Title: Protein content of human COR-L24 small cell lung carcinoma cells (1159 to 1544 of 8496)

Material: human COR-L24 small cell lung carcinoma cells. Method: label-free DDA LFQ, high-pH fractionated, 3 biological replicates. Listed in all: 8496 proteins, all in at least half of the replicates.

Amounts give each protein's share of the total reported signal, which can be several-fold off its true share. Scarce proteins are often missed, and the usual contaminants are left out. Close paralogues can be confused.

1159. RPL19 Large ribosomal subunit protein eL19 [0.016%]
1160. EBNA1BP2 Probable rRNA-processing protein EBP2 [0.016%]
1161. KCNH7 Voltage-gated inwardly rectifying potassium channel KCNH7 [0.016%]
1162. NCBP1 Nuclear cap-binding protein subunit 1 [0.016%]
1163. TRRAP Transformation/transcription domain-associated protein [0.016%]
1164. MVD Diphosphomevalonate decarboxylase [0.015%]
1165. SH3BGRL3 SH3 domain-binding glutamic acid-rich-like protein 3 [0.015%]
1166. PCBD1 Pterin-4-alpha-carbinolamine dehydratase [0.015%]
1167. RAB21 Ras-related protein Rab-21 [0.015%]
1168. ILVBL 2-hydroxyacyl-CoA lyase 2 [0.015%]
1169. NCLN BOS complex subunit NCLN [0.015%]
1170. AIMP1 Aminoacyl tRNA synthase complex-interacting multifunctional protein 1 [0.015%]
1171. IARS2 Isoleucine--tRNA ligase, mitochondrial [0.015%]
1172. PPT1 Palmitoyl-protein thioesterase 1 [0.015%]
1173. EMC1 ER membrane protein complex subunit 1 [0.015%]
1174. ADNP Activity-dependent neuroprotector homeobox protein [0.015%]
1175. DDX23 Probable ATP-dependent RNA helicase DDX23 [0.015%]
1176. OSBPL8 Oxysterol-binding protein-related protein 8 [0.015%]
1177. FXR2 RNA-binding protein FXR2 [0.015%]
1178. SNU13 NHP2-like protein 1 [0.015%]
1179. DNAJC9 DnaJ homolog subfamily C member 9 [0.015%]
1180. STK39 STE20/SPS1-related proline-alanine-rich protein kinase [0.015%]
1181. DHX30 ATP-dependent RNA helicase DHX30 [0.015%]
1182. ADAM10 Disintegrin and metalloproteinase domain-containing protein 10 [0.015%]
1183. RPL22 Large ribosomal subunit protein eL22 [0.015%]
1184. CPSF6 Cleavage and polyadenylation specificity factor subunit 6 [0.015%]
1185. GIPC3 PDZ domain-containing protein GIPC3 [0.015%]
1186. SRP72 Signal recognition particle subunit SRP72 [0.015%]
1187. WNK1 Serine/threonine-protein kinase WNK1 [0.015%]
1188. UBXN7 UBX domain-containing protein 7 [0.015%]
1189. CHGA Chromogranin-A [0.015%]
1190. HSPA13 Heat shock 70 kDa protein 13 [0.015%]
1191. TRIM25 E3 ubiquitin/ISG15 ligase TRIM25 [0.015%]
1192. NSFL1C NSFL1 cofactor p47 [0.015%]
1193. NHLRC2 NHL repeat-containing protein 2 [0.015%]
1194. ZCCHC8 Zinc finger CCHC domain-containing protein 8 [0.015%]
1195. CTNNBL1 Beta-catenin-like protein 1 [0.015%]
1196. CCDC6 Coiled-coil domain-containing protein 6 [0.015%]
1197. TES Testin [0.015%]
1198. MANF Mesencephalic astrocyte-derived neurotrophic factor [0.015%]
1199. RPL15 Large ribosomal subunit protein eL15 [0.015%]
1200. RBM17 Splicing factor 45 [0.015%]
1201. MARCKS Myristoylated alanine-rich C-kinase substrate [0.015%]
1202. POR NADPH--cytochrome P450 reductase [0.015%]
1203. PRPF4 U4/U6 small nuclear ribonucleoprotein Prp4 [0.015%]
1204. ATP8B2 Phospholipid-transporting ATPase ID [0.015%]
1205. RPE Ribulose-phosphate 3-epimerase [0.015%]
1206. JUP Junction plakoglobin [0.015%]
1207. PDCD6 Programmed cell death protein 6 [0.015%]
1208. SLC7A1 High affinity cationic amino acid transporter 1 [0.015%]
1209. RTRAF RNA transcription, translation and transport factor protein [0.015%]
1210. DHRS12 Dehydrogenase/reductase SDR family member 12 [0.015%]
1211. ERAP1 Endoplasmic reticulum aminopeptidase 1 [0.015%]
1212. IDI1 Isopentenyl-diphosphate Delta-isomerase 1 [0.015%]
1213. KNTC1 Kinetochore-associated protein 1 [0.015%]
1214. TAF15 TATA-binding protein-associated factor 2N [0.015%]
1215. SKIC3 Superkiller complex protein 3 [0.015%]
1216. RRM2 Ribonucleoside-diphosphate reductase subunit M2 [0.015%]
1217. DCTN4 Dynactin subunit 4 [0.015%]
1218. KCNH6 Voltage-gated inwardly rectifying potassium channel KCNH6 [0.015%]
1219. PMPCA Mitochondrial-processing peptidase subunit alpha [0.015%]
1220. PKP4 Plakophilin-4 [0.015%]
1221. PLCD1 1-phosphatidylinositol 4,5-bisphosphate phosphodiesterase delta-1 [0.015%]
1222. MTHFD1L Monofunctional C1-tetrahydrofolate synthase, mitochondrial [0.015%]
1223. STT3A Dolichyl-diphosphooligosaccharide--protein glycosyltransferase subunit STT3A [0.015%]
1224. MCMBP Mini-chromosome maintenance complex-binding protein [0.015%]
1225. CLINT1 Clathrin interactor 1 [0.015%]
1226. RPL7A Large ribosomal subunit protein eL8 [0.015%]
1227. UBQLN1 Ubiquilin-1 [0.015%]
1228. KRT19 Keratin, type I cytoskeletal 19 [0.015%]
1229. PSME4 Proteasome activator complex subunit 4 [0.015%]
1230. NXF1 Nuclear RNA export factor 1 [0.015%]
1231. SRPRA Signal recognition particle receptor subunit alpha [0.015%]
1232. DTYMK Thymidylate kinase [0.015%]
1233. ELOB Elongin-B [0.015%]
1234. RSF1 Remodeling and spacing factor 1 [0.015%]
1235. NCAPG Condensin complex subunit 3 [0.014%]
1236. CAMK4 Calcium/calmodulin-dependent protein kinase type IV [0.014%]
1237. NUP107 Nuclear pore complex protein Nup107 [0.014%]
1238. SNCB Beta-synuclein [0.014%]
1239. RPRD2 Regulation of nuclear pre-mRNA domain-containing protein 2 [0.014%]
1240. RBL1 Retinoblastoma-like protein 1 [0.014%]
1241. SEPTIN6 Septin-6 [0.014%]
1242. ARHGAP4 Rho GTPase-activating protein 4 [0.014%]
1243. CYB5A Cytochrome b5 [0.014%]
1244. CENPF Centromere protein F [0.014%]
1245. PTRH2 Peptidyl-tRNA hydrolase 2, mitochondrial [0.014%]
1246. NUCB1 Nucleobindin-1 [0.014%]
1247. EPS8L2 Epidermal growth factor receptor kinase substrate 8-like protein 2 [0.014%]
1248. OS9 Protein OS-9 [0.014%]
1249. ZC3H14 Zinc finger CCCH domain-containing protein 14 [0.014%]
1250. TIA1 Cytotoxic granule associated RNA binding protein TIA1 [0.014%]
1251. MICAL1 [F-actin]-monooxygenase MICAL1 [0.014%]
1252. BAG6 Large proline-rich protein BAG6 [0.014%]
1253. NRCAM Neuronal cell adhesion molecule [0.014%]
1254. PDXP Chronophin [0.014%]
1255. BRIX1 Ribosome biogenesis protein BRX1 homolog [0.014%]
1256. NRDC Nardilysin [0.014%]
1257. PGRMC1 Membrane-associated progesterone receptor component 1 [0.014%]
1258. GSPT1 Eukaryotic peptide chain release factor GTP-binding subunit ERF3A [0.014%]
1259. RAB14 Ras-related protein Rab-14 [0.014%]
1260. TMOD3 Tropomodulin-3 [0.014%]
1261. MTA1 Metastasis-associated protein MTA1 [0.014%]
1262. UBTF Nucleolar transcription factor 1 [0.014%]
1263. GOLIM4 Golgi integral membrane protein 4 [0.014%]
1264. LSM4 U6 snRNA-associated Sm-like protein LSm4 [0.014%]
1265. PARP2 Poly [ADP-ribose] polymerase 2 [0.014%]
1266. ACTR1B Beta-centractin [0.014%]
1267. PLIN3 Perilipin-3 [0.014%]
1268. RBM3 RNA-binding protein 3 [0.014%]
1269. UQCRC1 Cytochrome b-c1 complex subunit 1, mitochondrial [0.014%]
1270. PFKFB2 6-phosphofructo-2-kinase/fructose-2,6-bisphosphatase 2 [0.014%]
1271. GTPBP1 GTP-binding protein 1 [0.014%]
1272. ERP44 Endoplasmic reticulum resident protein 44 [0.014%]
1273. MFF Mitochondrial fission factor [0.014%]
1274. CDV3 Protein CDV3 homolog [0.014%]
1275. SF1 Splicing factor 1 [0.014%]
1276. CUL2 Cullin-2 [0.014%]
1277. STAM Signal transducing adapter molecule 1 [0.014%]
1278. NEK9 Serine/threonine-protein kinase Nek9 [0.014%]
1279. PNPT1 Polyribonucleotide nucleotidyltransferase 1, mitochondrial [0.014%]
1280. FAM162A Protein FAM162A [0.014%]
1281. GNL1 Guanine nucleotide-binding protein-like 1 [0.014%]
1282. COPS4 COP9 signalosome complex subunit 4 [0.014%]
1283. MDC1 Mediator of DNA damage checkpoint protein 1 [0.014%]
1284. DUT Deoxyuridine 5'-triphosphate nucleotidohydrolase, mitochondrial [0.014%]
1285. MPRIP Myosin phosphatase Rho-interacting protein [0.014%]
1286. NUDCD1 NudC domain-containing protein 1 [0.014%]
1287. PFDN4 Prefoldin subunit 4 [0.014%]
1288. HPCA Neuron-specific calcium-binding protein hippocalcin [0.014%]
1289. TMED7 Transmembrane emp24 domain-containing protein 7 [0.014%]
1290. ACO1 Cytoplasmic aconitate hydratase [0.014%]
1291. GPC3 Glypican-3 [0.014%]
1292. MAP2 Microtubule-associated protein 2 [0.014%]
1293. SH3GL1 Endophilin-A2 [0.014%]
1294. WDR12 Ribosome biogenesis protein WDR12 [0.014%]
1295. SBDS Ribosome maturation protein SBDS [0.014%]
1296. TOMM34 Mitochondrial import receptor subunit TOM34 [0.014%]
1297. CPSF2 Cleavage and polyadenylation specificity factor subunit 2 [0.014%]
1298. CPSF3 Cleavage and polyadenylation specificity factor subunit 3 [0.014%]
1299. USP39 Ubiquitin carboxyl-terminal hydrolase 39 [0.014%]
1300. YWHAB 14-3-3 protein beta/alpha [0.014%]
1301. ARPC1A Actin-related protein 2/3 complex subunit 1A [0.014%]
1302. GGCT Gamma-glutamylcyclotransferase [0.014%]
1303. GLUD1 Glutamate dehydrogenase 1, mitochondrial [0.014%]
1304. AQR RNA helicase aquarius [0.014%]
1305. TCEA1 Transcription elongation factor A protein 1 [0.014%]
1306. SCP2 Sterol carrier protein 2 [0.014%]
1307. MADD MAP kinase-activating death domain protein [0.014%]
1308. BLVRA Biliverdin reductase A [0.014%]
1309. NDUFA5 NADH dehydrogenase [ubiquinone] 1 alpha subcomplex subunit 5 [0.014%]
1310. GNL2 Nucleolar GTP-binding protein 2 [0.014%]
1311. RPA3 Replication protein A 14 kDa subunit [0.014%]
1312. MFSD2A Sodium-dependent lysophosphatidylcholine symporter 1 [0.014%]
1313. CUL3 Cullin-3 [0.014%]
1314. SRPRB Signal recognition particle receptor subunit beta [0.014%]
1315. ISLR2 Immunoglobulin superfamily containing leucine-rich repeat protein 2 [0.014%]
1316. SEC31A Protein transport protein Sec31A [0.014%]
1317. PPIE Peptidyl-prolyl cis-trans isomerase E [0.014%]
1318. NCSTN Nicastrin [0.014%]
1319. EWSR1 RNA-binding protein EWS [0.014%]
1320. CEP131 Centrosomal protein of 131 kDa [0.014%]
1321. AMPH Amphiphysin [0.014%]
1322. NPLOC4 Nuclear protein localization protein 4 homolog [0.014%]
1323. EPHA4 Ephrin type-A receptor 4 [0.014%]
1324. ERLIN2 Erlin-2 [0.014%]
1325. PDXDC1 Pyridoxal-dependent decarboxylase domain-containing protein 1 [0.014%]
1326. DNAJB1 DnaJ homolog subfamily B member 1 [0.013%]
1327. TXNDC17 Thioredoxin domain-containing protein 17 [0.013%]
1328. ARFGAP1 ADP-ribosylation factor GTPase-activating protein 1 [0.013%]
1329. HNRNPH3 Heterogeneous nuclear ribonucleoprotein H3 [0.013%]
1330. RPS27 Small ribosomal subunit protein eS27 [0.013%]
1331. FAM50A Protein FAM50A [0.013%]
1332. DSTN Destrin [0.013%]
1333. NUP62 Nuclear pore glycoprotein p62 [0.013%]
1334. PURB Transcriptional regulator protein Pur-beta [0.013%]
1335. CPT2 Carnitine O-palmitoyltransferase 2, mitochondrial [0.013%]
1336. TRMT10C tRNA methyltransferase 10 homolog C [0.013%]
1337. RNF213 E3 ubiquitin-protein ligase RNF213 [0.013%]
1338. KIT Mast/stem cell growth factor receptor Kit [0.013%]
1339. SARS2 Serine--tRNA ligase, mitochondrial [0.013%]
1340. CC2D1A Coiled-coil and C2 domain-containing protein 1A [0.013%]
1341. IDE Insulin-degrading enzyme [0.013%]
1342. ROCK2 Rho-associated protein kinase 2 [0.013%]
1343. TGS1 Trimethylguanosine synthase [0.013%]
1344. LASP1 LIM and SH3 domain protein 1 [0.013%]
1345. ATP6V1D V-type proton ATPase subunit D [0.013%]
1346. BSDC1 BSD domain-containing protein 1 [0.013%]
1347. EEFSEC Selenocysteine-specific elongation factor [0.013%]
1348. CORO7 Coronin-7 [0.013%]
1349. HSPA14 Heat shock 70 kDa protein 14 [0.013%]
1350. BCLAF1 Bcl-2-associated transcription factor 1 [0.013%]
1351. GOLGA3 Golgin subfamily A member 3 [0.013%]
1352. CUL1 Cullin-1 [0.013%]
1353. TNKS1BP1 182 kDa tankyrase-1-binding protein [0.013%]
1354. CBS Cystathionine beta-synthase [0.013%]
1355. NPTX2 Neuronal pentraxin-2 [0.013%]
1356. VDAC3 Non-selective voltage-gated ion channel VDAC3 [0.013%]
1357. SRRM1 Serine/arginine repetitive matrix protein 1 [0.013%]
1358. PSPC1 Paraspeckle component 1 [0.013%]
1359. RRBP1 Ribosome-binding protein 1 [0.013%]
1360. SMARCB1 SWI/SNF-related matrix-associated actin-dependent regulator of chromatin subfamily B member 1 [0.013%]
1361. MYO18A Unconventional myosin-XVIIIa [0.013%]
1362. PEPD Xaa-Pro dipeptidase [0.013%]
1363. VCPIP1 Deubiquitinating protein VCPIP1 [0.013%]
1364. CPNE3 Copine-3 [0.013%]
1365. PI4K2A Phosphatidylinositol 4-kinase type 2-alpha [0.013%]
1366. CYB5R1 NADH-cytochrome b5 reductase 1 [0.013%]
1367. EIF3I Eukaryotic translation initiation factor 3 subunit I [0.013%]
1368. RPL26 Large ribosomal subunit protein uL24 [0.013%]
1369. PLXND1 Plexin-D1 [0.013%]
1370. RNMT mRNA cap guanine-N(7) methyltransferase [0.013%]
1371. SEPTIN8 Septin-8 [0.013%]
1372. IRF6 Interferon regulatory factor 6 [0.013%]
1373. KARS1 Lysine--tRNA ligase [0.013%]
1374. CDK4 Cyclin-dependent kinase 4 [0.013%]
1375. ATOX1 Copper transport protein ATOX1 [0.013%]
1376. POLDIP3 Polymerase delta-interacting protein 3 [0.013%]
1377. PSMB6 Proteasome subunit beta type-6 [0.013%]
1378. PGM3 Phosphoacetylglucosamine mutase [0.013%]
1379. GORASP2 Golgi reassembly-stacking protein 2 [0.013%]
1380. AK4 Adenylate kinase 4, mitochondrial [0.013%]
1381. EFL1 Elongation factor-like GTPase 1 [0.013%]
1382. RPL23A Large ribosomal subunit protein uL23 [0.013%]
1383. YWHAG 14-3-3 protein gamma [0.013%]
1384. CHMP5 Charged multivesicular body protein 5 [0.013%]
1385. MTDH Protein LYRIC [0.013%]
1386. OCRL Inositol polyphosphate 5-phosphatase OCRL [0.013%]
1387. PSPH Phosphoserine phosphatase [0.013%]
1388. PTGES3 Prostaglandin E synthase 3 [0.013%]
1389. CMPK1 UMP-CMP kinase [0.013%]
1390. SRSF10 Serine/arginine-rich splicing factor 10 [0.013%]
1391. SAMM50 Sorting and assembly machinery component 50 homolog [0.013%]
1392. SGTA Small glutamine-rich tetratricopeptide repeat-containing protein alpha [0.013%]
1393. NAA15 N-alpha-acetyltransferase 15, NatA auxiliary subunit [0.013%]
1394. ATRX Transcriptional regulator ATRX [0.013%]
1395. UBA3 NEDD8-activating enzyme E1 catalytic subunit [0.013%]
1396. OGA Protein O-GlcNAcase [0.013%]
1397. GPC1 Glypican-1 [0.013%]
1398. GSTO1 Glutathione S-transferase omega-1 [0.013%]
1399. YWHAQ 14-3-3 protein theta [0.013%]
1400. EIF2B3 Translation initiation factor eIF2B subunit gamma [0.013%]
1401. MAP1S Microtubule-associated protein 1S [0.013%]
1402. ANKRD24 Ankyrin repeat domain-containing protein 24 [0.012%]
1403. EMILIN3 EMILIN-3 [0.012%]
1404. COPS2 COP9 signalosome complex subunit 2 [0.012%]
1405. ATXN10 Ataxin-10 [0.012%]
1406. ANKHD1 Ankyrin repeat and KH domain-containing protein 1 [0.012%]
1407. PLCG1 1-phosphatidylinositol 4,5-bisphosphate phosphodiesterase gamma-1 [0.012%]
1408. EPS15L1 Epidermal growth factor receptor substrate 15-like 1 [0.012%]
1409. PPP2R5D Serine/threonine-protein phosphatase 2A 56 kDa regulatory subunit delta isoform [0.012%]
1410. CPLX2 Complexin-2 [0.012%]
1411. PSMD14 26S proteasome non-ATPase regulatory subunit 14 [0.012%]
1412. MYO9B Unconventional myosin-IXb [0.012%]
1413. ATP5PB ATP synthase peripheral stalk subunit b, mitochondrial [0.012%]
1414. WDR47 WD repeat-containing protein 47 [0.012%]
1415. NCOA5 Nuclear receptor coactivator 5 [0.012%]
1416. MMUT Methylmalonyl-CoA mutase, mitochondrial [0.012%]
1417. NEFL Neurofilament light polypeptide [0.012%]
1418. ENSA Alpha-endosulfine [0.012%]
1419. CTBP2 C-terminal-binding protein 2 [0.012%]
1420. ATRIP ATR-interacting protein [0.012%]
1421. PHIP PH-interacting protein [0.012%]
1422. HEATR1 HEAT repeat-containing protein 1 [0.012%]
1423. MANEAL Glycoprotein endo-alpha-1,2-mannosidase-like protein [0.012%]
1424. CALCOCO1 Calcium-binding and coiled-coil domain-containing protein 1 [0.012%]
1425. STRN3 Striatin-3 [0.012%]
1426. UNC45A Protein unc-45 homolog A [0.012%]
1427. BOP1 Ribosome biogenesis protein BOP1 [0.012%]
1428. SUCLA2 Succinate--CoA ligase [ADP-forming] subunit beta, mitochondrial [0.012%]
1429. RPL9 Large ribosomal subunit protein uL6 [0.012%]
1430. ENPP4 Bis(5'-adenosyl)-triphosphatase ENPP4 [0.012%]
1431. NT5C2 Cytosolic purine 5'-nucleotidase [0.012%]
1432. NEDD8 Ubiquitin-like protein NEDD8 [0.012%]
1433. ATAD3A ATPase family AAA domain-containing protein 3A [0.012%]
1434. HGS Hepatocyte growth factor-regulated tyrosine kinase substrate [0.012%]
1435. ALPL Alkaline phosphatase, tissue-nonspecific isozyme [0.012%]
1436. MTOR Serine/threonine-protein kinase mTOR [0.012%]
1437. SYT5 Synaptotagmin-5 [0.012%]
1438. SCAF4 SR-related and CTD-associated factor 4 [0.012%]
1439. DHCR7 7-dehydrocholesterol reductase [0.012%]
1440. LANCL2 LanC-like protein 2 [0.012%]
1441. HAGH Hydroxyacylglutathione hydrolase, mitochondrial [0.012%]
1442. RFC3 Replication factor C subunit 3 [0.012%]
1443. TCOF1 Treacle protein [0.012%]
1444. NRSN2 Neurensin-2 [0.012%]
1445. ZC3H4 Zinc finger CCCH domain-containing protein 4 [0.012%]
1446. LRIG1 Leucine-rich repeats and immunoglobulin-like domains protein 1 [0.012%]
1447. PGM2 Phosphopentomutase [0.012%]
1448. ERC1 ELKS/Rab6-interacting/CAST family member 1 [0.012%]
1449. PREB Guanine nucleotide-exchange factor SEC12 [0.012%]
1450. RBM12 RNA-binding protein 12 [0.012%]
1451. ZNF385A Zinc finger protein 385A [0.012%]
1452. HSD17B11 Estradiol 17-beta-dehydrogenase 11 [0.012%]
1453. SOD2 Superoxide dismutase [Mn], mitochondrial [0.012%]
1454. KLC2 Kinesin light chain 2 [0.012%]
1455. GEMIN5 Gem-associated protein 5 [0.012%]
1456. LDLR Low-density lipoprotein receptor [0.012%]
1457. CELSR2 Cadherin EGF LAG seven-pass G-type receptor 2 [0.012%]
1458. GOLGA2 Golgin subfamily A member 2 [0.012%]
1459. STX1A Syntaxin-1A [0.012%]
1460. SLC25A1 Tricarboxylate transport protein, mitochondrial [0.012%]
1461. PTGFRN Prostaglandin F2 receptor negative regulator [0.012%]
1462. LZTFL1 Leucine zipper transcription factor-like protein 1 [0.012%]
1463. SMARCC1 SWI/SNF complex subunit SMARCC1 [0.012%]
1464. AP2M1 AP-2 complex subunit mu [0.012%]
1465. TMED5 Transmembrane emp24 domain-containing protein 5 [0.012%]
1466. MACROD1 ADP-ribose glycohydrolase MACROD1 [0.012%]
1467. UBQLN4 Ubiquilin-4 [0.012%]
1468. CUL5 Cullin-5 [0.012%]
1469. RAVER2 Ribonucleoprotein PTB-binding 2 [0.012%]
1470. RPL36 Large ribosomal subunit protein eL36 [0.012%]
1471. ECI2 Enoyl-CoA delta isomerase 2 [0.012%]
1472. GNPDA1 Glucosamine-6-phosphate deaminase 1 [0.012%]
1473. CDK5 Cyclin-dependent kinase 5 [0.012%]
1474. HECTD4 Probable E3 ubiquitin-protein ligase HECTD4 [0.012%]
1475. ATP6V1G1 V-type proton ATPase subunit G 1 [0.012%]
1476. ATXN2L Ataxin-2-like protein [0.012%]
1477. LAMP2 Lysosome-associated membrane glycoprotein 2 [0.012%]
1478. POLR2C DNA-directed RNA polymerase II subunit RPB3 [0.012%]
1479. COPS6 COP9 signalosome complex subunit 6 [0.012%]
1480. NAA25 N-alpha-acetyltransferase 25, NatB auxiliary subunit [0.012%]
1481. MCTS1 Malignant T-cell-amplified sequence 1 [0.012%]
1482. TMEM109 Voltage-gated monoatomic cation channel TMEM109 [0.012%]
1483. GABARAPL2 Gamma-aminobutyric acid receptor-associated protein-like 2 [0.012%]
1484. PI4KA Phosphatidylinositol 4-kinase alpha [0.012%]
1485. TFCP2 Alpha-globin transcription factor CP2 [0.012%]
1486. RAB3GAP1 Rab3 GTPase-activating protein catalytic subunit [0.012%]
1487. FBLL1 RNA 2'-O-methyltransferase FBLL1 [0.012%]
1488. RBM27 RNA-binding protein 27 [0.012%]
1489. NUP160 Nuclear pore complex protein Nup160 [0.012%]
1490. ATP2B1 Plasma membrane calcium-transporting ATPase 1 [0.012%]
1491. HIBADH 3-hydroxyisobutyrate dehydrogenase, mitochondrial [0.012%]
1492. ZC3H11A Zinc finger CCCH domain-containing protein 11A [0.012%]
1493. FDXR NADPH:adrenodoxin oxidoreductase, mitochondrial [0.012%]
1494. SEZ6 Seizure protein 6 homolog [0.012%]
1495. FKBP1A Peptidyl-prolyl cis-trans isomerase FKBP1A [0.012%]
1496. DDX39A ATP-dependent RNA helicase DDX39A [0.012%]
1497. YLPM1 YLP motif-containing protein 1 [0.012%]
1498. THOP1 Thimet oligopeptidase [0.012%]
1499. FAF1 FAS-associated factor 1 [0.012%]
1500. THOC6 THO complex subunit 6 [0.012%]
1501. PES1 Pescadillo homolog [0.012%]
1502. BMS1 Ribosome biogenesis protein BMS1 homolog [0.012%]
1503. ADGRL3 Adhesion G protein-coupled receptor L3 [0.012%]
1504. VAPA Vesicle-associated membrane protein-associated protein A [0.012%]
1505. ISYNA1 Inositol-3-phosphate synthase 1 [0.012%]
1506. LETM1 Mitochondrial proton/calcium exchanger protein [0.012%]
1507. MT-CO2 Cytochrome c oxidase subunit 2 [0.011%]
1508. HDHD2 Haloacid dehalogenase-like hydrolase domain-containing protein 2 [0.011%]
1509. AIP AH receptor-interacting protein [0.011%]
1510. MAP1LC3B/MAP1LC3B2 Microtubule-associated protein 1 light chain 3 beta [0.011%]
1511. CEP170 Centrosomal protein of 170 kDa [0.011%]
1512. SACM1L Phosphatidylinositol-3-phosphatase SAC1 [0.011%]
1513. SRSF5 Serine/arginine-rich splicing factor 5 [0.011%]
1514. AP3M1 AP-3 complex subunit mu-1 [0.011%]
1515. SCCPDH Saccharopine dehydrogenase-like oxidoreductase [0.011%]
1516. PIN1 Peptidyl-prolyl cis-trans isomerase NIMA-interacting 1 [0.011%]
1517. AK1 Adenylate kinase isoenzyme 1 [0.011%]
1518. LAMP1 Lysosome-associated membrane glycoprotein 1 [0.011%]
1519. CLEC18A C-type lectin domain family 18 member A [0.011%]
1520. MYO1E Unconventional myosin-Ie [0.011%]
1521. GTF3C1 General transcription factor 3C polypeptide 1 [0.011%]
1522. PIGS GPI-anchor transamidase component PIGS [0.011%]
1523. TMX1 Thioredoxin-related transmembrane protein 1 [0.011%]
1524. NUDC Nuclear migration protein nudC [0.011%]
1525. TMEM68 DGAT1/2-independent enzyme synthesizing storage lipids [0.011%]
1526. ZMYM4 Zinc finger MYM-type protein 4 [0.011%]
1527. HDAC2 Histone deacetylase 2 [0.011%]
1528. PPP2R2A Serine/threonine-protein phosphatase 2A 55 kDa regulatory subunit B alpha isoform [0.011%]
1529. MOV10 Helicase MOV-10 [0.011%]
1530. NIPBL Nipped-B-like protein [0.011%]
1531. ATP6V0A1 V-type proton ATPase 116 kDa subunit a 1 [0.011%]
1532. PIK3R4 Phosphoinositide 3-kinase regulatory subunit 4 [0.011%]
1533. ANP32E Acidic leucine-rich nuclear phosphoprotein 32 family member E [0.011%]
1534. NDUFA8 NADH dehydrogenase [ubiquinone] 1 alpha subcomplex subunit 8 [0.011%]
1535. PRC1 Protein regulator of cytokinesis 1 [0.011%]
1536. RBM10 RNA-binding protein 10 [0.011%]
1537. TSG101 Tumor susceptibility gene 101 protein [0.011%]
1538. CD9 CD9 antigen [0.011%]
1539. ASPM Abnormal spindle-like microcephaly-associated protein [0.011%]
1540. KIF4A Chromosome-associated kinesin KIF4A [0.011%]
1541. SNX6 Sorting nexin-6 [0.011%]
1542. NAT10 RNA cytidine acetyltransferase [0.011%]
1543. PBRM1 Protein polybromo-1 [0.011%]
1544. PRRC2A Protein PRRC2A [0.011%]